Aedes aegypti 5572845 (Hsp90 chaperone protein kinase-targeting subunit) [Q16U07]

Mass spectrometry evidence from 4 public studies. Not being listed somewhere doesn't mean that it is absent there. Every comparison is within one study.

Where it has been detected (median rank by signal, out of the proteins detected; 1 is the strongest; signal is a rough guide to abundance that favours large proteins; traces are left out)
• testis (Aedes aegypti with Wolbachia pipientis)	rank 560 of 2400 (1 study)
• Aag-2 cells	rank 640 of 1400 (1 study)
• midgut	rank 1700 of 2900 (1 study)

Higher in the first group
• 10 mM hemin for 24 h vs untreated, in whole fourth-instar larvae of Aedes aegypti Rockefeller strain: quantified only in Larvae hemin (n=3)